**Rattus norvegicus Serpinb5 – Serpin B5**

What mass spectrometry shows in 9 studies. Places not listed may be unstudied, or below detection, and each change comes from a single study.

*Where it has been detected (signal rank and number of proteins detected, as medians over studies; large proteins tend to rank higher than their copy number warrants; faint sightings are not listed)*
- skin: no. 110 of 780 (1 study)
- saliva: no. 75 of 360 (1 study)
- prostate: no. 280 of 3900 (1 study)
- thymus: no. 600 of 3800 (1 study)
- bone marrow mesenchymal stromal cells: no. 990 of 7300 (1 study)
- colon: no. 540 of 1800 (1 study)
- submandibular gland: no. 1400 of 4700 (1 study)
- spinal cord: no. 4100 of 7100 (1 study)

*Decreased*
- bile acid diet (1% w/w, 10 days) vs control diet — colonic epithelial cells isolated from male Wistar Munich rats — 1.3× (n=5)